Title: ubiquitin specific peptidase 25 (USP25), Sus scrofa

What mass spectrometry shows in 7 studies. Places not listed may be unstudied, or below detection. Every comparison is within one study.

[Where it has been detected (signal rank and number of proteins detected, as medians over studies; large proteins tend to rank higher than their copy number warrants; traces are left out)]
- endometrium	#2400 of 5100 (1 study)
- right atrium	#2800 of 5200 (1 study)
- right ventricle	#2800 of 5000 (1 study)
- left ventricle	#2800 of 5000 (1 study)
- longissimus dorsi muscle	#3000 of 5100 (1 study)
- pancreatic ductal organoids	#4200 of 8300 (1 study)
- left atrium	#3300 of 5200 (1 study)
- anterior pituitary cells	#4100 of 6400 (1 study)
- lung	#4300 of 6100 (1 study)
- pancreas	#4600 of 6900 (1 study)